N-Linoleoyl ethanolamine

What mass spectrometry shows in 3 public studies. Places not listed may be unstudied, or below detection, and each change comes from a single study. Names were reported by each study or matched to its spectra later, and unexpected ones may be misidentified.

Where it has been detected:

- feces (Homo sapiens): 2 studies
- cultured cells (Trypanosoma brucei brucei): 1 study

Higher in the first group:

- MMV688279 (0.5 µM, 5 h) vs DMSO — cultured bloodstream-form Trypanosoma brucei brucei strain 427 cells — 1.6× (n=4)
- MMV688776 (0.5 µM, 5 h) vs DMSO — cultured bloodstream-form Trypanosoma brucei brucei strain 427 cells — 3.9× (n=3)
- MMV688796 (0.5 µM, 5 h) vs DMSO — cultured bloodstream-form Trypanosoma brucei brucei strain 427 cells — 5.5× (n=3)
- MMV688797 (0.5 µM, 5 h) vs DMSO — cultured bloodstream-form Trypanosoma brucei brucei strain 427 cells — 2.9× (n=4)
- MMV688958 (0.5 µM, 5 h) vs DMSO — cultured bloodstream-form Trypanosoma brucei brucei strain 427 cells — 3.4× (n=4)
- age 6 months vs birth — feces of infants and young children — 89× (n=40)
- age 24 months vs birth — feces of infants and young children — 290× (n=40)